**efp (Elongation factor P), Francisella tularensis [A0Q415]**

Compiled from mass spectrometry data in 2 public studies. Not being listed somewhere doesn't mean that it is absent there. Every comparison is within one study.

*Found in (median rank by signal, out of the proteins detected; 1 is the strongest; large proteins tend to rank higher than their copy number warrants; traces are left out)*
cultured cells [rank 310 of 1300 (1 study)]

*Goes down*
lpxD1 null mutant vs wild type, both at 21 °C — membrane-enriched fraction of Francisella tularensis subsp. novicida U112 cultures — 3.3x (n=3)
lpxD1 null mutant vs wild type, both at 25 °C — membrane-enriched fraction of Francisella tularensis subsp. novicida U112 cultures — 2.3x (n=3)
lpxL null mutant vs wild type, both at 21 °C — membrane-enriched fraction of Francisella tularensis subsp. novicida U112 cultures — 4.9x (n=3)
lpxL null mutant vs wild type, both at 37 °C — membrane-enriched fraction of Francisella tularensis subsp. novicida U112 cultures — 6.7x (n=3)